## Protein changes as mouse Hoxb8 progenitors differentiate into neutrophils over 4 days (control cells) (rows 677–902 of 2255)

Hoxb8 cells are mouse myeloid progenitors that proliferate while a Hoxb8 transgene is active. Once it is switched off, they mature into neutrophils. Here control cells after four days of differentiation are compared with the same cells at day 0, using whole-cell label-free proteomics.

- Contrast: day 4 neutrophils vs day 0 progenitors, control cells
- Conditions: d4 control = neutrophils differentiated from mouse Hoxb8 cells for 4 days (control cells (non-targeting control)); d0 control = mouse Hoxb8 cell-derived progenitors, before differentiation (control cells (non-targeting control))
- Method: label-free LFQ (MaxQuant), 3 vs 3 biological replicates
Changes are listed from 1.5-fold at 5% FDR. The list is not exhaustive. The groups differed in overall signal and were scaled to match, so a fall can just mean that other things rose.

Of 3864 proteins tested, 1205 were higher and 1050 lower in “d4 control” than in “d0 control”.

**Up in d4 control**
- Mvp (Major vault protein)	4.4×, 3/3 agree
- Rac2 (Ras-related C3 botulinum toxin substrate 2)	4.4×, 3/3 agree
- Apaf1 (Apoptotic protease-activating factor 1)	4.3×, 3/3 agree
- Pstpip1 (Proline-serine-threonine phosphatase-interacting protein 1)	4.3×, 3/3 agree
- Ces1d (Carboxylesterase 1D)	4.3×, 3/3 agree
- Ugdh (UDP-glucose 6-dehydrogenase)	4.3×, 3/3 agree
- Plekho2 (Pleckstrin homology domain-containing family O member 2)	4.3×, 3/3 agree
- Atp6v1e1 (V-type proton ATPase subunit E 1)	4.3×, 3/3 agree
- Ralb (Ras-related protein Ral-B)	4.3×, 3/3 agree
- Rassf2 (Ras association domain-containing protein 2)	4.3×, 3/3 agree
- Add1 (Alpha-adducin)	4.3×, 3/3 agree
- Sirt2 (NAD-dependent protein deacetylase sirtuin-2)	4.2×, 3/3 agree
- Arid3a (AT-rich interactive domain-containing protein 3A)	4.2×, 3/3 agree
- Gns (N-acetylglucosamine-6-sulfatase)	4.2×, 3/3 agree
- Cd68 (Macrosialin)	4.2×, 3/3 agree
- Acox3 (Peroxisomal acyl-coenzyme A oxidase 3)	4.2×, 3/3 agree
- Arl8a (ADP-ribosylation factor-like protein 8A)	4.2×, 3/3 agree
- Tor1a (Torsin-1A)	4.1×, 3/3 agree
- Arhgap25 (Rho GTPase-activating protein 25)	4.1×, 3/3 agree
- Gsr (Glutathione reductase, mitochondrial)	4.1×, 3/3 agree
- Gpi (Glucose-6-phosphate isomerase)	4.1×, 3/3 agree
- Scamp1 (Secretory carrier-associated membrane protein 1)	4.1×, 3/3 agree
- Ccdc88b (Coiled-coil domain-containing protein 88B)	4.1×, 3/3 agree
- Irak3 (Interleukin-1 receptor-associated kinase 3)	4×, 3/3 agree
- Pak1 (Serine/threonine-protein kinase PAK 1)	4×, 3/3 agree
- Osbpl11 (Oxysterol-binding protein-related protein 11)	4×, 3/3 agree
- Wipf1 (WAS/WASL-interacting protein family member 1)	4×, 3/3 agree
- Cds2 (Phosphatidate cytidylyltransferase 2)	4×, 3/3 agree
- Siglec5 (Sialic acid-binding Ig-like lectin 5)	4×, 3/3 agree
- Mbd2 (Methyl-CpG-binding domain protein 2)	4×, 3/3 agree
- Rhog (Rho-related GTP-binding protein RhoG)	4×, 3/3 agree
- Tmx4 (Thioredoxin-related transmembrane protein 4)	4×, 3/3 agree
- Daglb (Diacylglycerol lipase-beta)	4×, 3/3 agree
- Ptgr1 (Prostaglandin reductase 1)	4×, 3/3 agree
- Man2b1 (Lysosomal alpha-mannosidase)	4×, 3/3 agree
- Fes (Tyrosine-protein kinase Fes/Fps)	3.9×, 3/3 agree
- Flna (Filamin-A)	3.9×, 3/3 agree
- Stim1 (Stromal interaction molecule 1)	3.9×, 3/3 agree
- Rassf5 (Ras association domain-containing protein 5)	3.9×, 3/3 agree
- Adap1 (ArfGAP with dual PH domains 1)	3.9×, 3/3 agree
- Sipa1 (Signal-induced proliferation-associated protein 1)	3.9×, 3/3 agree
- Fuca1 (Tissue alpha-L-fucosidase)	3.9×, 2/2 agree
- B4galnt1 (Beta-1,4 N-acetylgalactosaminyltransferase 1)	3.9×, 3/3 agree
- Arrb2 (Beta-arrestin-2)	3.9×, 3/3 agree
- Ugt1a7 (UDP-glucuronosyltransferase 1A7)	3.9×, 3/3 agree
- Pon2 (Serum paraoxonase/arylesterase 2)	3.9×, 3/3 agree
- Sh3glb1 (Endophilin-B1)	3.9×, 3/3 agree
- Ptpn6 (Tyrosine-protein phosphatase non-receptor type 6)	3.9×, 3/3 agree
- Dnajc13 (DnaJ heat shock protein family (Hsp40) member C13)	3.9×, 3/3 agree
- Aldh2 (Aldehyde dehydrogenase, mitochondrial)	3.8×, 3/3 agree
- Stat6 (Signal transducer and transcription activator 6)	3.8×, 3/3 agree
- Gpc1 (Glypican-1)	3.8×, 3/3 agree
- Dok3 (Docking protein 3)	3.8×, 3/3 agree
- Arf5 (ADP-ribosylation factor 5)	3.8×, 3/3 agree
- Atp6v1a (V-type proton ATPase catalytic subunit A)	3.8×, 3/3 agree
- Soat1 (Sterol O-acyltransferase 1)	3.8×, 3/3 agree
- Ilk (Scaffold protein ILK)	3.8×, 3/3 agree
- Atp6v1b2 (V-type proton ATPase subunit B, brain isoform)	3.8×, 3/3 agree
- Cxcr4 (C-X-C chemokine receptor type 4)	3.8×, 2/2 agree
- Myl12a (Myosin, light chain 12A, regulatory, non-sarcomeric)	3.8×, 3/3 agree
- Dpp7 (Dipeptidyl peptidase 2)	3.7×, 3/3 agree
- Apmap (Adipocyte plasma membrane-associated protein)	3.7×, 3/3 agree
- Arpc4 (Actin-related protein 2/3 complex subunit 4)	3.7×, 3/3 agree
- Pfn1 (Profilin-1)	3.7×, 3/3 agree
- Rasa3 (Ras GTPase-activating protein 3)	3.7×, 3/3 agree
- Cd63 (CD63 antigen)	3.7×, 3/3 agree
- Gpd2 (Glycerol-3-phosphate dehydrogenase, mitochondrial)	3.7×, 3/3 agree
- Pkn1 (Serine/threonine-protein kinase N1)	3.7×, 3/3 agree
- Twf2 (Twinfilin-2)	3.7×, 3/3 agree
- Tom1 (Target of Myb1 membrane trafficking protein)	3.7×, 3/3 agree
- Acta1/Actc1/Acta2/… (Actin, alpha skeletal muscle)	3.7×, 3/3 agree
- Acadsb (Short/branched chain specific acyl-CoA dehydrogenase, mitochondrial)	3.7×, 3/3 agree
- Apbb1ip (Amyloid beta A4 precursor protein-binding family B member 1-interacting protein)	3.7×, 3/3 agree
- Ehd1 (EH domain-containing protein 1)	3.7×, 3/3 agree
- Prex1 (Phosphatidylinositol 3,4,5-trisphosphate-dependent Rac exchanger 1 protein)	3.7×, 3/3 agree
- H2bc12/H2bc4/H2bc9/… (Histone H2B type 1-K)	3.7×, 3/3 agree
- Coro1a (Coronin-1A)	3.7×, 3/3 agree
- Atp6v0a1 (V-type proton ATPase 116 kDa subunit a 1)	3.6×, 3/3 agree
- Arfgef1 (Brefeldin A-inhibited guanine nucleotide-exchange protein 1)	3.6×, 3/3 agree
- Hcls1 (Hematopoietic lineage cell-specific protein)	3.6×, 3/3 agree
- Tmx3 (Protein disulfide-isomerase TMX3)	3.6×, 3/3 agree
- Fcgr3 (Low affinity immunoglobulin gamma Fc region receptor III)	3.6×, 3/3 agree
- Cyb5r4 (Cytochrome b5 reductase 4)	3.6×, 3/3 agree
- Apobr (Apolipoprotein B receptor)	3.6×, 3/3 agree
- Psap (Prosaposin)	3.6×, 3/3 agree
- Trim12c (Tripartite motif-containing 12C)	3.6×, 3/3 agree
- Rp2 (Protein XRP2)	3.6×, 3/3 agree
- Fhip2a (FHF complex subunit HOOK interacting protein 2A)	3.6×, 3/3 agree
- Gmip (GEM-interacting protein)	3.6×, 3/3 agree
- Ptpn1 (Tyrosine-protein phosphatase non-receptor type 1)	3.6×, 3/3 agree
- H3-3a/H3-5 (Histone H3.3)	3.6×, 3/3 agree
- H1-2 (Histone H1.2)	3.6×, 3/3 agree
- Rragc/Rragd (Ras-related GTP-binding protein C)	3.6×, 3/3 agree
- Cpne2 (Copine-2)	3.6×, 3/3 agree
- Hexa (Beta-hexosaminidase subunit alpha)	3.6×, 3/3 agree
- Gys1 (Glycogen [starch] synthase, muscle)	3.6×, 3/3 agree
- Gnai3 (Guanine nucleotide-binding protein G(i) subunit alpha-3)	3.6×, 3/3 agree
- Arhgap1 (Rho GTPase-activating protein 1)	3.6×, 3/3 agree
- Cstb (Cystatin-B)	3.6×, 3/3 agree
- Gsdmd (Gasdermin-D)	3.5×, 3/3 agree
- Tmsb4x (Thymosin beta-4)	3.5×, 3/3 agree
- Stk10 (Serine/threonine-protein kinase 10)	3.5×, 3/3 agree
- Fyb1 (FYN-binding protein 1)	3.5×, 3/3 agree
- Ms4a3 (Membrane-spanning 4-domains subfamily A member 3)	3.5×, 3/3 agree
- Gmfg (Glia maturation factor gamma)	3.5×, 3/3 agree
- Arpc2 (Actin-related protein 2/3 complex subunit 2)	3.5×, 3/3 agree
- Atp6v1h (V-type proton ATPase subunit H)	3.5×, 3/3 agree
- Coro1b (Coronin-1B)	3.5×, 3/3 agree
- Zyx (Zyxin)	3.5×, 3/3 agree
- Rap1b (Ras-related protein Rap-1b)	3.5×, 3/3 agree
- Arhgap45 (Rho GTPase-activating protein 45)	3.5×, 3/3 agree
- Slc25a20 (Mitochondrial carnitine/acylcarnitine carrier protein)	3.5×, 3/3 agree
- Pi16 (Peptidase inhibitor 16)	3.5×, 3/3 agree

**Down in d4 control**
- Lgals9 (Galectin-9)	3×, 3/3 agree
- Ccdc6 (Coiled-coil domain-containing protein 6)	3×, 2/2 agree
- Rpl32 (Large ribosomal subunit protein eL32)	3×, 3/3 agree
- Exosc8 (Exosome complex component RRP43)	3×, 3/3 agree
- Ppie (Peptidyl-prolyl cis-trans isomerase E)	3×, 3/3 agree
- Ppm1g (Protein phosphatase 1G)	3×, 3/3 agree
- Mtap (S-methyl-5'-thioadenosine phosphorylase)	2.9×, 3/3 agree
- Akap8 (A-kinase anchor protein 8)	2.9×, 3/3 agree
- Lias (Lipoyl synthase, mitochondrial)	2.9×, 2/2 agree
- Naa10 (N-alpha-acetyltransferase 10)	2.9×, 3/3 agree
- Nap1l1 (Nucleosome assembly protein 1-like 1)	2.9×, 3/3 agree
- Prpf39 (Pre-mRNA-processing factor 39)	2.9×, 3/3 agree
- Ndufs4 (NADH dehydrogenase [ubiquinone] iron-sulfur protein 4, mitochondrial)	2.9×, 2/2 agree
- Phf5a (PHD finger-like domain-containing protein 5A)	2.9×, 2/2 agree
- Rps15 (Small ribosomal subunit protein uS19)	2.9×, 3/3 agree
- Jpt2 (Jupiter microtubule associated homolog 2)	2.9×, 3/3 agree
- Eif3k (Eukaryotic translation initiation factor 3 subunit K)	2.9×, 3/3 agree
- Gart (Trifunctional purine biosynthetic protein adenosine-3)	2.9×, 3/3 agree
- Srpk1 (SRSF protein kinase 1)	2.9×, 3/3 agree
- Trmt6 (tRNA (adenine(58)-N(1))-methyltransferase non-catalytic subunit TRM6)	2.9×, 2/2 agree
- Nudt16l1 (Tudor-interacting repair regulator protein)	2.9×, 3/3 agree
- Spag7 (Sperm-associated antigen 7)	2.9×, 3/3 agree
- Mettl16 (RNA N(6)-adenosine-methyltransferase METTL16)	2.9×, 3/3 agree
- Klhdc4 (Kelch domain-containing protein 4)	2.9×, 3/3 agree
- Phgdh (D-3-phosphoglycerate dehydrogenase)	2.8×, 3/3 agree
- Rpl10a (Ribosomal protein)	2.8×, 3/3 agree
- Mrpl40 (Large ribosomal subunit protein mL40)	2.8×, 3/3 agree
- Gtf2f1 (General transcription factor IIF subunit 1)	2.8×, 3/3 agree
- Grwd1 (Glutamate-rich WD repeat-containing protein 1)	2.8×, 2/2 agree
- Hmgb3 (High mobility group protein B3)	2.8×, 3/3 agree
- Gtf3c5 (General transcription factor 3C polypeptide 5)	2.8×, 3/3 agree
- Trmt112 (Multifunctional methyltransferase subunit TRM112-like protein)	2.8×, 3/3 agree
- Rps14 (Small ribosomal subunit protein uS11)	2.8×, 3/3 agree
- Glrx5 (Glutaredoxin-related protein 5, mitochondrial)	2.8×, 3/3 agree
- Rpl38 (Large ribosomal subunit protein eL38)	2.8×, 3/3 agree
- Fbl (rRNA 2'-O-methyltransferase fibrillarin)	2.8×, 3/3 agree
- Gtpbp4 (GTP-binding protein 4)	2.8×, 3/3 agree
- Hypk (Huntingtin-interacting protein K)	2.8×, 2/2 agree
- Dhx30 (ATP-dependent RNA helicase DHX30)	2.8×, 3/3 agree
- G3bp1 (Ras GTPase-activating protein-binding protein 1)	2.8×, 3/3 agree
- Kdm3b (Lysine-specific demethylase 3B)	2.8×, 3/3 agree
- Eif2b2 (Translation initiation factor eIF2B subunit beta)	2.8×, 3/3 agree
- Rps18 (Small ribosomal subunit protein uS13)	2.8×, 3/3 agree
- Rps3a (Small ribosomal subunit protein eS1)	2.7×, 3/3 agree
- Gtf2e1 (General transcription factor IIE subunit 1)	2.7×, 3/3 agree
- Elp3 (Elongator complex protein 3)	2.7×, 3/3 agree
- Hspe1 (10 kDa heat shock protein, mitochondrial)	2.7×, 3/3 agree
- Psme3 (Proteasome activator complex subunit 3)	2.7×, 3/3 agree
- Nvl (Nuclear valosin-containing protein-like)	2.7×, 3/3 agree
- Gatad2a (Transcriptional repressor p66 alpha)	2.7×, 3/3 agree
- Srrm2 (Serine/arginine repetitive matrix protein 2)	2.7×, 3/3 agree
- Exosc9 (Exosome complex component RRP45)	2.7×, 2/2 agree
- Mrpl39 (Large ribosomal subunit protein mL39)	2.7×, 3/3 agree
- Gne (Bifunctional UDP-N-acetylglucosamine 2-epimerase/N-acetylmannosamine kinase)	2.7×, 3/3 agree
- Anks1a (Ankyrin repeat and SAM domain-containing protein 1A)	2.7×, 3/3 agree
- Eif1ax (Eukaryotic translation initiation factor 1A, X-chromosomal)	2.7×, 3/3 agree
- Gemin4 (Gem (Nuclear organelle) associated protein 4)	2.7×, 3/3 agree
- Npm1 (Nucleophosmin)	2.7×, 3/3 agree
- Nudc (Nuclear migration protein nudC)	2.7×, 3/3 agree
- Strap (Serine-threonine kinase receptor-associated protein)	2.7×, 3/3 agree
- Bag2 (BAG family molecular chaperone regulator 2)	2.7×, 3/3 agree
- Rpl26 (Large ribosomal subunit protein uL24)	2.7×, 3/3 agree
- Scaf11 (SR-related CTD-associated factor 11)	2.7×, 3/3 agree
- Sbno1 (Protein strawberry notch homolog 1)	2.7×, 3/3 agree
- Rps27l (Small ribosomal subunit protein eS27-like)	2.7×, 3/3 agree
- Rps27 (Small ribosomal subunit protein eS27)	2.7×, 3/3 agree
- Ythdf2 (YTH domain-containing family protein 2)	2.7×, 3/3 agree
- Asph (Aspartyl/asparaginyl beta-hydroxylase)	2.7×, 3/3 agree
- Prdx4 (Peroxiredoxin-4)	2.6×, 3/3 agree
- Naa15 (N-alpha-acetyltransferase 15, NatA auxiliary subunit)	2.6×, 3/3 agree
- Rpl23 (Large ribosomal subunit protein uL14)	2.6×, 3/3 agree
- Top2a (DNA topoisomerase 2-alpha)	2.6×, 3/3 agree
- Ptma (Prothymosin alpha)	2.6×, 3/3 agree
- Rpl4 (Large ribosomal subunit protein uL4)	2.6×, 3/3 agree
- Ndufaf7 (Protein arginine methyltransferase NDUFAF7, mitochondrial)	2.6×, 3/3 agree
- Hat1 (Histone acetyltransferase type B catalytic subunit)	2.6×, 3/3 agree
- Nudcd1 (NudC domain-containing protein 1)	2.6×, 2/2 agree
- Cdc123 (Translation initiation factor eIF2 assembly protein)	2.6×, 3/3 agree
- Rangap1 (Ran GTPase-activating protein 1)	2.6×, 3/3 agree
- Rpl35 (Large ribosomal subunit protein uL29)	2.6×, 3/3 agree
- Ssrp1 (FACT complex subunit SSRP1)	2.6×, 3/3 agree
- Rps11 (Small ribosomal subunit protein uS17)	2.6×, 3/3 agree
- Poldip2 (Polymerase delta-interacting protein 2)	2.6×, 3/3 agree
- Brix1 (Ribosome biogenesis protein BRX1 homolog)	2.6×, 3/3 agree
- Kyat3 (Kynurenine--oxoglutarate transaminase 3)	2.6×, 3/3 agree
- Ipo5 (Importin-5)	2.6×, 3/3 agree
- Rbm6 (RNA binding motif protein 6)	2.6×, 2/2 agree
- Nacc1 (Nucleus accumbens-associated protein 1)	2.6×, 2/2 agree
- Supt16h (FACT complex subunit SPT16)	2.6×, 3/3 agree
- Surf6 (Surfeit locus protein 6)	2.6×, 3/3 agree
- Caprin1 (Caprin-1)	2.6×, 3/3 agree
- Nhp2 (H/ACA ribonucleoprotein complex subunit 2)	2.6×, 3/3 agree
- Runx2 (Runt-related transcription factor 2)	2.6×, 3/3 agree
- Alad (Delta-aminolevulinic acid dehydratase)	2.6×, 3/3 agree
- Max (Protein max)	2.6×, 3/3 agree
- Utp6 (U3 small nucleolar RNA-associated protein 6 homolog)	2.6×, 3/3 agree
- Rps5 (Small ribosomal subunit protein uS7)	2.6×, 3/3 agree
- Exosc10 (Exosome complex component 10)	2.6×, 3/3 agree
- Cwc15 (Spliceosome-associated protein CWC15 homolog)	2.5×, 3/3 agree
- Anapc1 (Anaphase-promoting complex subunit 1)	2.5×, 3/3 agree
- Rps13 (Small ribosomal subunit protein uS15)	2.5×, 3/3 agree
- Gtf2f2 (General transcription factor IIF subunit 2)	2.5×, 3/3 agree
- Pdap1 (28 kDa heat- and acid-stable phosphoprotein)	2.5×, 3/3 agree
- Rcn2 (Reticulocalbin-2)	2.5×, 2/2 agree
- Q9D937 (Uncharacterized protein C11orf98 homolog)	2.5×, 2/2 agree
- Prcp (Lysosomal Pro-X carboxypeptidase)	2.5×, 3/3 agree
- Erg (Transcriptional regulator ERG)	2.5×, 3/3 agree
- Sms (Spermine synthase)	2.5×, 3/3 agree
- Stau1 (Double-stranded RNA-binding protein Staufen homolog 1)	2.5×, 3/3 agree
- Kri1 (Protein KRI1 homolog)	2.5×, 3/3 agree
- Mrps31 (Small ribosomal subunit protein mS31)	2.5×, 3/3 agree
- Xpo4 (Exportin-4)	2.5×, 3/3 agree
- Hnrnpdl (Heterogeneous nuclear ribonucleoprotein D-like)	2.5×, 3/3 agree